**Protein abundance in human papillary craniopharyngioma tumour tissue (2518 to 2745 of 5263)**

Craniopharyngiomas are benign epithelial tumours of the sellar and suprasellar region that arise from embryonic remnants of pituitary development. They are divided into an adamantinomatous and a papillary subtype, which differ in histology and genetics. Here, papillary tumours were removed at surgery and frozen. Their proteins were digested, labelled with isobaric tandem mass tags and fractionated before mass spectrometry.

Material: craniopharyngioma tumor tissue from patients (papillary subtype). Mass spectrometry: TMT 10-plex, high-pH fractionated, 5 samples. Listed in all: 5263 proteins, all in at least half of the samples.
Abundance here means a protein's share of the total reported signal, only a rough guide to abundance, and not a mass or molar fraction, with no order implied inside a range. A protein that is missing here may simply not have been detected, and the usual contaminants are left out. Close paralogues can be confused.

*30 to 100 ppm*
{"id": "A0A109PS54", "accession": "A0A109PS54", "name": "GCT-A8 light chain variable region"}
{"id": "A0A140VJK1", "accession": "A0A140VJK1", "name": "Testicular tissue protein Li 75"}
{"id": "A0A140VJR2", "accession": "A0A140VJR2", "name": "Testicular tissue protein Li 138"}
{"id": "A8K2S1", "accession": "A8K2S1", "name": "Phospholipase A2"}
{"id": "A8K337", "accession": "A8K337", "name": "cDNA FLJ77862, highly similar to Homo sapiens catechol-O-methyltransferase domain containing 1 (COMTD1), mRNA"}
{"id": "A8K4E0", "accession": "A8K4E0", "name": "Ly6/PLAUR domain-containing protein 3"}
{"id": "A8K509", "accession": "A8K509", "name": "cDNA FLJ75931, highly similar to Homo sapiens Yip1 interacting factor homolog A (S. cerevisiae) (YIF1A), mRNA"}
{"id": "A8K5T7", "accession": "A8K5T7", "name": "cDNA FLJ75365, highly similar to Homo sapiens SUGT1B (SUGT1) mRNA"}
{"id": "A8K646", "accession": "A8K646", "name": "cDNA FLJ75699, highly similar to Homo sapiens osteoclast stimulating factor 1 (OSTF1), mRNA"}
{"id": "ABHD6", "accession": "A0A024R323", "name": "Abhydrolase domain containing 6, isoform CRA_a"}
{"id": "ACADL", "accession": "P28330", "name": "Long-chain specific acyl-CoA dehydrogenase, mitochondrial"}
{"id": "ACSS3", "accession": "Q9H6R3", "name": "Acyl-CoA synthetase short-chain family member 3, mitochondrial"}
{"id": "ACTBL2", "accession": "Q562R1", "name": "Beta-actin-like protein 2"}
{"id": "ADD2", "accession": "P35612", "name": "Beta-adducin"}
{"id": "ALDH1A2", "accession": "O94788", "name": "Retinal dehydrogenase 2"}
{"id": "ALG11", "accession": "Q2TAA5", "name": "GDP-Man:Man(3)GlcNAc(2)-PP-Dol alpha-1,2-mannosyltransferase"}
{"id": "ANKFY1", "accession": "Q9P2R3", "name": "Rabankyrin-5"}
{"id": "APLP2", "accession": "Q06481", "name": "Amyloid beta precursor like protein 2"}
{"id": "ARHGAP36", "accession": "Q6ZRI8", "name": "Rho GTPase-activating protein 36"}
{"id": "ARHGAP4", "accession": "P98171", "name": "Rho GTPase-activating protein 4"}
{"id": "ARL15", "accession": "A0A087WUW9", "name": "ADP-ribosylation factor-like protein 15"}
{"id": "ARSA", "accession": "A0A024R509", "name": "Arylsulfatase A, isoform CRA_a"}
{"id": "ATAT1", "accession": "Q5SQI0", "name": "Alpha-tubulin N-acetyltransferase 1"}
{"id": "ATP8A1", "accession": "Q9Y2Q0", "name": "Phospholipid-transporting ATPase IA"}
{"id": "ATP8A2", "accession": "Q9NTI2", "name": "Phospholipid-transporting ATPase IB"}
{"id": "B2R7N6", "accession": "B2R7N6", "name": "Amino acid transporter"}
{"id": "B2RAH2", "accession": "B2RAH2", "name": "Sodium/hydrogen exchanger"}
{"id": "B2RAH7", "accession": "B2RAH7", "name": "cDNA, FLJ94921, highly similar to Homo sapiens prolyl endopeptidase (PREP), mRNA"}
{"id": "B2RAY1", "accession": "B2RAY1", "name": "cDNA, FLJ95184, highly similar to Homo sapiens signal transducing adaptor molecule (SH3 domain and ITAM motif) 1 (STAM), mRNA"}
{"id": "B2RCJ6", "accession": "B2RCJ6", "name": "cDNA, FLJ96114, highly similar to Homo sapiens bromodomain and WD repeat domain containing 2 (BRWD2), mRNA"}
{"id": "B3GAT3", "accession": "Q5U676", "name": "Galactosylgalactosylxylosylprotein 3-beta-glucuronosyltransferase"}
{"id": "B3KMC9", "accession": "B3KMC9", "name": "cDNA FLJ10711 fis, clone NT2RP3000917, highly similar to 5'-3' exoribonuclease 2 (EC 3.1.11.-)"}
{"id": "B3KQT8", "accession": "B3KQT8", "name": "cDNA PSEC0172 fis, clone PLACE1011835, highly similar to Procollagen C-endopeptidase enhancer 2"}
{"id": "B3KU05", "accession": "B3KU05", "name": "cDNA FLJ39026 fis, clone NT2RP7005675"}
{"id": "B4DEG7", "accession": "B4DEG7", "name": "cDNA FLJ59238, highly similar to SNW domain-containing protein 1"}
{"id": "B4DL32", "accession": "B4DL32", "name": "cDNA FLJ59922, highly similar to Keratin, type II cytoskeletal 5"}
{"id": "B4DRE5", "accession": "B4DRE5", "name": "Mitochondrial fission regulator"}
{"id": "B7Z6D1", "accession": "B7Z6D1", "name": "cDNA FLJ57430, highly similar to DNA-directed RNA polymerase II 33 kDa polypeptide (EC 2.7.7.6)"}
{"id": "BAK1", "accession": "A0A0S2Z319", "name": "BCL2-antagonist/killer 1 isoform 2"}
{"id": "BCAS2", "accession": "O75934", "name": "Pre-mRNA-splicing factor SPF27"}
{"id": "BMP1", "accession": "A5PLK9", "name": "Metalloendopeptidase"}
{"id": "BPI", "accession": "P17213", "name": "Bactericidal permeability-increasing protein"}
{"id": "BST1", "accession": "A6NC48", "name": "ADP-ribosyl cyclase/cyclic ADP-ribose hydrolase 2"}
{"id": "C14orf2", "accession": "A0A024R6N3", "name": "Chromosome 14 open reading frame 2, isoform CRA_c"}
{"id": "C15orf24", "accession": "A0A024R9K7", "name": "Chromosome 15 open reading frame 24, isoform CRA_b"}
{"id": "C2CD5", "accession": "Q86YS7", "name": "C2 domain-containing protein 5"}
{"id": "C8G", "accession": "P07360", "name": "Complement component C8 gamma chain"}
{"id": "CADPS", "accession": "Q9ULU8", "name": "Calcium-dependent secretion activator 1"}
{"id": "CAPS", "accession": "Q13938", "name": "Calcyphosin"}
{"id": "CARM1", "accession": "Q86X55", "name": "Histone-arginine methyltransferase CARM1"}
{"id": "CBR3", "accession": "O75828", "name": "Carbonyl reductase [NADPH] 3"}
{"id": "CCNY", "accession": "Q8ND76", "name": "Cyclin-Y"}
{"id": "CD58", "accession": "P19256", "name": "Lymphocyte function-associated antigen 3"}
{"id": "CDCrel-1", "accession": "Q99648", "name": "Septin"}
{"id": "CHL1", "accession": "O00533", "name": "Neural cell adhesion molecule L1-like protein"}
{"id": "CHMP1A", "accession": "Q9HD42", "name": "Charged multivesicular body protein 1a"}
{"id": "CLPTM1L", "accession": "Q96KA5", "name": "Lipid scramblase CLPTM1L"}
{"id": "CMPK1", "accession": "P30085", "name": "UMP-CMP kinase"}
{"id": "COL4A4", "accession": "P53420", "name": "Collagen alpha-4(IV) chain"}
{"id": "COPS3", "accession": "Q9UNS2", "name": "COP9 signalosome complex subunit 3"}
{"id": "COPS7A", "accession": "Q9UBW8", "name": "COP9 signalosome complex subunit 7a"}
{"id": "CPSF1", "accession": "Q10570", "name": "Cleavage and polyadenylation specificity factor subunit 1"}
{"id": "CRIP1", "accession": "P50238", "name": "Cysteine-rich protein 1"}
{"id": "CRK", "accession": "P46108", "name": "Adapter molecule crk"}
{"id": "CTSS", "accession": "P25774", "name": "Cathepsin S"}
{"id": "CUL1", "accession": "Q13616", "name": "Cullin-1"}
{"id": "CUX1", "accession": "Q13948", "name": "Protein CASP"}
{"id": "CYP2S1", "accession": "Q96SQ9", "name": "Cytochrome P450 2S1"}
{"id": "DDX24", "accession": "Q9GZR7", "name": "ATP-dependent RNA helicase DDX24"}
{"id": "DIAPH1", "accession": "A0A0G2JH68", "name": "Protein diaphanous homolog 1"}
{"id": "DKFZp686C1054", "accession": "Q6MZT3", "name": "THUMP domain-containing protein 1"}
{"id": "DNAJC9", "accession": "Q8WXX5", "name": "DnaJ homolog subfamily C member 9"}
{"id": "DOCK9", "accession": "A0A0A0MSY4", "name": "Dedicator of cytokinesis protein 9"}
{"id": "DPY19L1", "accession": "A0A1B0GW05", "name": "Probable C-mannosyltransferase DPY19L1"}
{"id": "DTYMK", "accession": "Q6FGU2", "name": "DTYMK protein"}
{"id": "DYRK1A", "accession": "Q13627", "name": "Dual specificity tyrosine-phosphorylation-regulated kinase 1A"}
{"id": "ECE1", "accession": "A0A024RAF7", "name": "Endothelin converting enzyme 1, isoform CRA_b"}
{"id": "EEF1A2", "accession": "Q05639", "name": "Elongation factor 1-alpha 2"}
{"id": "EFR3A", "accession": "A0A1B0GUZ7", "name": "Protein EFR3 homolog A"}
{"id": "EIF2A", "accession": "Q9BY44", "name": "Eukaryotic translation initiation factor 2A"}
{"id": "EIF2C3", "accession": "A8KA05", "name": "Protein argonaute-3"}
{"id": "EIF4E", "accession": "P06730", "name": "Eukaryotic translation initiation factor 4E"}
{"id": "ELOC", "accession": "Q15369", "name": "Elongin-C"}
{"id": "EML4", "accession": "Q9HC35", "name": "Echinoderm microtubule-associated protein-like 4"}
{"id": "ENPP4", "accession": "Q9Y6X5", "name": "Bis(5'-adenosyl)-triphosphatase ENPP4"}
{"id": "ERG28", "accession": "Q9UKR5", "name": "Ergosterol biosynthetic protein 28 homolog"}
{"id": "EXOSC6", "accession": "Q5RKV6", "name": "Exosome complex component MTR3"}
{"id": "F8W031", "accession": "F8W031", "name": "DUF3456 domain-containing protein"}
{"id": "FAM20C", "accession": "Q8IXL6", "name": "Extracellular serine/threonine protein kinase FAM20C"}
{"id": "FAT2", "accession": "Q9NYQ8", "name": "Protocadherin Fat 2"}
{"id": "FBLL1", "accession": "A6NHQ2", "name": "RNA 2'-O-methyltransferase FBLL1"}
{"id": "FDPS", "accession": "P14324", "name": "Farnesyl pyrophosphate synthase"}
{"id": "FIBP", "accession": "O43427", "name": "Acidic fibroblast growth factor intracellular-binding protein"}
{"id": "FNTA", "accession": "D3DSY9", "name": "Farnesyltransferase, CAAX box, alpha, isoform CRA_a"}
{"id": "FXYD6", "accession": "A0A024R3J8", "name": "FXYD domain containing ion transport regulator 6, isoform CRA_a"}
{"id": "GALC", "accession": "A0A024R6E8", "name": "Galactosylceramidase, isoform CRA_c"}
{"id": "GALK1", "accession": "P51570", "name": "Galactokinase"}
{"id": "GCLM", "accession": "P48507", "name": "Glutamate--cysteine ligase regulatory subunit"}
{"id": "GNG5", "accession": "P63218", "name": "Guanine nucleotide-binding protein G(I)/G(S)/G(O) subunit gamma-5"}
{"id": "GOPC", "accession": "Q9HD26", "name": "Golgi-associated PDZ and coiled-coil motif-containing protein"}
{"id": "GPD1L", "accession": "Q8N335", "name": "Glycerol-3-phosphate dehydrogenase 1-like protein"}
{"id": "GPS1", "accession": "Q13098", "name": "COP9 signalosome complex subunit 1"}
{"id": "GTPBP4", "accession": "D2CFK9", "name": "Nucleolar GTP-binding protein 1"}
{"id": "HACD2", "accession": "Q6Y1H2", "name": "Very-long-chain (3R)-3-hydroxyacyl-CoA dehydratase 2"}
{"id": "HCCS", "accession": "A0A024RBY9", "name": "Cytochrome c heme lyase"}
{"id": "HCLS1", "accession": "P14317", "name": "Hematopoietic lineage cell-specific protein"}
{"id": "hfzo2", "accession": "Q4AEJ4", "name": "Mitochondrial transmembrane GTPase FZO-2"}
{"id": "HIP1R", "accession": "O75146", "name": "Huntingtin-interacting protein 1-related protein"}
{"id": "HPRT1", "accession": "P00492", "name": "Hypoxanthine-guanine phosphoribosyltransferase"}
{"id": "IGH@", "accession": "Q6GMX6", "name": "IGH@ protein"}
{"id": "IGKV3-7", "accession": "A0A075B6H7", "name": "Probable non-functional immunoglobulin kappa variable 3-7"}
{"id": "IGSF3", "accession": "O75054", "name": "Immunoglobulin superfamily member 3"}
{"id": "ISG15", "accession": "P05161", "name": "Ubiquitin-like protein ISG15"}
{"id": "ISOC2", "accession": "Q96AB3", "name": "Isochorismatase domain-containing protein 2"}
{"id": "ITCH", "accession": "Q96J02", "name": "E3 ubiquitin-protein ligase Itchy homolog"}
{"id": "KHDRBS3", "accession": "O75525", "name": "KH domain-containing, RNA-binding, signal transduction-associated protein 3"}
{"id": "KIF13B", "accession": "Q9NQT8", "name": "Kinesin-like protein KIF13B"}
{"id": "KLK14", "accession": "A0A024R4M6", "name": "Kallikrein 14, isoform CRA_a"}
{"id": "KRR1", "accession": "Q13601", "name": "KRR1 small subunit processome component homolog"}
{"id": "LARS2", "accession": "Q15031", "name": "Leucine--tRNA ligase, mitochondrial"}
{"id": "LIG3", "accession": "P49916", "name": "DNA ligase 3"}
{"id": "LSM12", "accession": "K7ELG9", "name": "Protein LSM12 homolog"}
{"id": "LSM8", "accession": "A4D0W0", "name": "LSM8 homolog, U6 small nuclear RNA associated (S. cerevisiae)"}
{"id": "LYPLA2", "accession": "O95372", "name": "Acyl-protein thioesterase 2"}
{"id": "LZTFL1", "accession": "Q9NQ48", "name": "Leucine zipper transcription factor-like protein 1"}
{"id": "MAP2", "accession": "A0A024R407", "name": "Microtubule-associated protein"}
{"id": "MARCKSL1", "accession": "P49006", "name": "MARCKS-related protein"}
{"id": "MCUR1", "accession": "Q96AQ8", "name": "Mitochondrial calcium uniporter regulator 1"}
{"id": "METAP1", "accession": "P53582", "name": "Methionine aminopeptidase 1"}
{"id": "MICALL1", "accession": "Q8N3F8", "name": "MICAL-like protein 1"}
{"id": "MMRN2", "accession": "Q9H8L6", "name": "Multimerin-2"}
{"id": "MRPL1", "accession": "Q9BYD6", "name": "Large ribosomal subunit protein uL1m"}
{"id": "MRPL40", "accession": "Q9NQ50", "name": "Large ribosomal subunit protein mL40"}
{"id": "MTIF2", "accession": "P46199", "name": "Translation initiation factor IF-2, mitochondrial"}
{"id": "MTOR", "accession": "P42345", "name": "Serine/threonine-protein kinase mTOR"}
{"id": "MXRA7", "accession": "P84157", "name": "Matrix-remodeling-associated protein 7"}
{"id": "MYLK", "accession": "Q15746", "name": "Myosin light chain kinase, smooth muscle"}
{"id": "NAPRT", "accession": "Q6XQN6", "name": "Nicotinate phosphoribosyltransferase"}
{"id": "ND1", "accession": "A0A023Q875", "name": "NADH-ubiquinone oxidoreductase chain 1"}
{"id": "NDUFAF3", "accession": "Q9BU61", "name": "NADH dehydrogenase [ubiquinone] 1 alpha subcomplex assembly factor 3"}
{"id": "NENF", "accession": "Q9UMX5", "name": "Neudesin"}
{"id": "NF1", "accession": "P21359", "name": "Neurofibromin"}
{"id": "NHP2", "accession": "Q9NX24", "name": "H/ACA ribonucleoprotein complex subunit 2"}
{"id": "NMNAT1", "accession": "A0A024R4E1", "name": "Nicotinamide-nucleotide adenylyltransferase"}
{"id": "NOLA1", "accession": "A0A024RDJ3", "name": "H/ACA ribonucleoprotein complex subunit"}
{"id": "NUDT16", "accession": "Q96DE0", "name": "U8 snoRNA-decapping enzyme"}
{"id": "NUDT5", "accession": "A6NFX8", "name": "ADP-sugar pyrophosphatase"}
{"id": "NUP188", "accession": "Q5SRE5", "name": "Nucleoporin NUP188"}
{"id": "OLFM4", "accession": "Q6UX06", "name": "Olfactomedin-4"}
{"id": "PAPSS2", "accession": "O95340", "name": "Bifunctional 3'-phosphoadenosine 5'-phosphosulfate synthase 2"}
{"id": "PCYT1A", "accession": "C9JEJ2", "name": "Choline-phosphate cytidylyltransferase A"}
{"id": "PDGFRB", "accession": "P09619", "name": "Platelet-derived growth factor receptor beta"}
{"id": "PDXDC1", "accession": "H3BND4", "name": "Pyridoxal-dependent decarboxylase domain-containing protein 1"}
{"id": "PDXK", "accession": "O00764", "name": "Pyridoxal kinase"}
{"id": "PES1", "accession": "O00541", "name": "Pescadillo homolog"}
{"id": "PEX14", "accession": "O75381", "name": "Peroxisomal membrane protein PEX14"}
{"id": "PF4", "accession": "P02776", "name": "Platelet factor 4"}
{"id": "PFKFB2", "accession": "O60825", "name": "6-phosphofructo-2-kinase/fructose-2,6-bisphosphatase 2"}
{"id": "PHIP", "accession": "Q8WWQ0", "name": "PH-interacting protein"}
{"id": "PITX2", "accession": "Q99697", "name": "Pituitary homeobox 2"}
{"id": "PLEKHO2", "accession": "Q8TD55", "name": "Pleckstrin homology domain-containing family O member 2"}
{"id": "PLRG1", "accession": "O43660", "name": "Pleiotropic regulator 1"}
{"id": "PMVK", "accession": "Q15126", "name": "Phosphomevalonate kinase"}
{"id": "PODXL", "accession": "B7ZKQ8", "name": "Podocalyxin"}
{"id": "POLDIP2", "accession": "Q9Y2S7", "name": "Polymerase delta-interacting protein 2"}
{"id": "PPFIA1", "accession": "Q13136", "name": "Liprin-alpha-1"}
{"id": "PPIG", "accession": "Q13427", "name": "Peptidyl-prolyl cis-trans isomerase G"}
{"id": "PPP1R21", "accession": "Q6ZMI0", "name": "Protein phosphatase 1 regulatory subunit 21"}
{"id": "PPP2R5D", "accession": "A0A024RD11", "name": "Protein phosphatase 2, regulatory subunit B (B56), delta isoform, isoform CRA_d"}
{"id": "PROSC", "accession": "D3DSW3", "name": "Proline synthetase co-transcribed homolog (Bacterial), isoform CRA_b"}
{"id": "PTGS1", "accession": "P23219", "name": "Prostaglandin G/H synthase 1"}
{"id": "PTP4A1", "accession": "A0A024R8J2", "name": "Protein tyrosine phosphatase type IVA, member 1, isoform CRA_a"}
{"id": "PTPNS1", "accession": "D3DVW9", "name": "Protein tyrosine phosphatase, non-receptor type substrate 1, isoform CRA_a"}
{"id": "PTPRZ1", "accession": "P23471", "name": "Receptor-type tyrosine-protein phosphatase zeta"}
{"id": "PTRH2", "accession": "J3KQ48", "name": "Peptidyl-tRNA hydrolase 2, mitochondrial"}
{"id": "Q86U75", "accession": "Q86U75", "name": "Dihydropyrimidinase-like 2"}
{"id": "Q9HC06", "accession": "Q9HC06", "name": "Cd002 protein"}
{"id": "RAB24", "accession": "Q969Q5", "name": "Ras-related protein Rab-24"}
{"id": "RAB34", "accession": "Q9BZG1", "name": "Ras-related protein Rab-34"}
{"id": "RAB7B", "accession": "Q96AH8", "name": "Ras-related protein Rab-7b"}
{"id": "RABGAP1", "accession": "Q9Y3P9", "name": "Rab GTPase-activating protein 1"}
{"id": "RANGAP1", "accession": "P46060", "name": "Ran GTPase-activating protein 1"}
{"id": "RBM10", "accession": "P98175", "name": "RNA-binding protein 10"}
{"id": "RBM17", "accession": "Q96I25", "name": "Splicing factor 45"}
{"id": "RCN3", "accession": "Q96D15", "name": "Reticulocalbin-3"}
{"id": "RPA3", "accession": "A4D105", "name": "Replication protein A3, 14kDa"}
{"id": "RPL35", "accession": "A0A024R866", "name": "Ribosomal protein L35, isoform CRA_a"}
{"id": "RRM2B", "accession": "Q7LG56", "name": "Ribonucleoside-diphosphate reductase subunit M2 B"}
{"id": "RUFY1", "accession": "Q96T51", "name": "RUN and FYVE domain-containing protein 1"}
{"id": "SAFB2", "accession": "Q14151", "name": "Scaffold attachment factor B2"}
{"id": "SCYL1", "accession": "Q96KG9", "name": "N-terminal kinase-like protein"}
{"id": "SDHD", "accession": "A0A0S2Z4J3", "name": "Succinate dehydrogenase [ubiquinone] cytochrome b small subunit"}
{"id": "SEC24A", "accession": "O95486", "name": "Protein transport protein Sec24A"}
{"id": "SELENOT", "accession": "A0A087WVA1", "name": "Selenoprotein T"}
{"id": "SH3BP1", "accession": "Q9Y3L3", "name": "SH3 domain-binding protein 1"}
{"id": "SIN3A", "accession": "Q96ST3", "name": "Paired amphipathic helix protein Sin3a"}
{"id": "SLC16A3", "accession": "A0A024R8U1", "name": "Solute carrier family 16 (Monocarboxylic acid transporters), member 3, isoform CRA_a"}
{"id": "SLC35F6", "accession": "Q8N357", "name": "Solute carrier family 35 member F6"}
{"id": "SLIT1", "accession": "O75093", "name": "Slit homolog 1 protein"}
{"id": "SNX12", "accession": "A0A087X0R6", "name": "Sorting nexin-12"}
{"id": "SPP2", "accession": "Q13103", "name": "Secreted phosphoprotein 24"}
{"id": "SWAP70", "accession": "Q9UH65", "name": "Switch-associated protein 70"}
{"id": "TACC2", "accession": "O95359", "name": "Transforming acidic coiled-coil-containing protein 2"}
{"id": "TBC1D17", "accession": "Q9HA65", "name": "TBC1 domain family member 17"}
{"id": "TBC1D2", "accession": "Q9BYX2", "name": "TBC1 domain family member 2A"}
{"id": "TMEM11", "accession": "P17152", "name": "Transmembrane protein 11, mitochondrial"}
{"id": "TMEM192", "accession": "Q8IY95", "name": "Transmembrane protein 192"}
{"id": "TMEM230", "accession": "Q96A57", "name": "Transmembrane protein 230"}
{"id": "TMEM30A", "accession": "Q9NV96", "name": "Cell cycle control protein 50A"}
{"id": "TNFAIP2", "accession": "Q03169", "name": "Tumor necrosis factor alpha-induced protein 2"}
{"id": "TOM1L2", "accession": "Q6ZVM7", "name": "TOM1-like protein 2"}
{"id": "TSNAX", "accession": "A0A024R3V8", "name": "Translin-associated factor X, isoform CRA_c"}
{"id": "TUBGCP3", "accession": "Q96CW5", "name": "Gamma-tubulin complex component 3"}
{"id": "TXNDC17", "accession": "Q9BRA2", "name": "Thioredoxin domain-containing protein 17"}
{"id": "USP14", "accession": "P54578", "name": "Ubiquitin carboxyl-terminal hydrolase 14"}
{"id": "USP39", "accession": "Q53GS9", "name": "Ubiquitin carboxyl-terminal hydrolase 39"}
{"id": "V<kappa>3", "accession": "A0N5G5", "name": "Rheumatoid factor D5 light chain"}
{"id": "VASP", "accession": "A0A024R0V4", "name": "Vasodilator-stimulated phosphoprotein isoform 1"}
{"id": "VPS16", "accession": "Q9H269", "name": "Vacuolar protein sorting-associated protein 16 homolog"}
{"id": "VPS18", "accession": "Q9P253", "name": "Vacuolar protein sorting-associated protein 18 homolog"}
{"id": "VPS33B", "accession": "A0A0S2Z577", "name": "Vacuolar protein sorting 33-like protein B isoform 1"}
{"id": "WDR81", "accession": "Q562E7", "name": "WD repeat-containing protein 81"}
{"id": "WLS", "accession": "Q5T9L3", "name": "Protein wntless homolog"}
{"id": "XPC", "accession": "A0A024R2M8", "name": "Xeroderma pigmentosum, complementation group C, isoform CRA_a"}
{"id": "XPO7", "accession": "E7ESC6", "name": "Exportin-7"}
{"id": "YY1", "accession": "P25490", "name": "Transcriptional repressor protein YY1"}
{"id": "ZDHHC13", "accession": "Q8IUH4", "name": "Palmitoyltransferase ZDHHC13"}
{"id": "ZNF512", "accession": "Q96ME7", "name": "Zinc finger protein 512"}